Title: Sus scrofa EXTL2, Exostosin like glycosyltransferase 2

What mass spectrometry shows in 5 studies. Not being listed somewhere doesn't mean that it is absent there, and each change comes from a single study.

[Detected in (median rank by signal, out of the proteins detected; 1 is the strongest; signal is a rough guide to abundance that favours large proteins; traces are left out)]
- blood plasma [rank 130 of 1000 (1 study)]
- blood serum [rank 210 of 320 (1 study)]
- pituitary gland [rank 1600 of 6400 (1 study)]
- lung [rank 4100 of 6100 (1 study)]

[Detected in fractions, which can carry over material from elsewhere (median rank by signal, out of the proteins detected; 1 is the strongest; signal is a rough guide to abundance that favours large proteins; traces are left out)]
- blood plasma, depleted of abundant proteins [rank 190 of 1100 (1 study)]

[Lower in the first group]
- abdominal sepsis with early APRV vs sham laparotomy — blood plasma of female Yorkshire pigs depleted of abundant proteins, 36 h into the experiment — 1.6× (n=4)